== atpC – ATP synthase epsilon chain, Helicobacter pylori ==

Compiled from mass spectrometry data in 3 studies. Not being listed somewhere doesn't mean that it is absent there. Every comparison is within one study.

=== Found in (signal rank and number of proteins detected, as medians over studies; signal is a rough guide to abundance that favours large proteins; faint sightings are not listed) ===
• cultured cells: #370 of 1100 (3 studies, 150 to 440)

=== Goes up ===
• shaving supernatant of live Helicobacter pylori strain J99 cells | trypsin shaving vs no trypsin, 10 min, unfixed cells | 17x (n=4)
• shaving supernatant of live Helicobacter pylori strain J99 cells | trypsin shaving vs no trypsin, 20 min, unfixed cells | 33x (n=4)
• shaving supernatant of live Helicobacter pylori strain J99 cells | trypsin shaving vs no trypsin, 30 min, unfixed cells | 40x (n=4)
• shaving supernatant of live Helicobacter pylori strain J99 cells | trypsin shaving vs no trypsin, 10 min, PFA-fixed cells | 6.2x (n=4); this study has 2 more such comparisons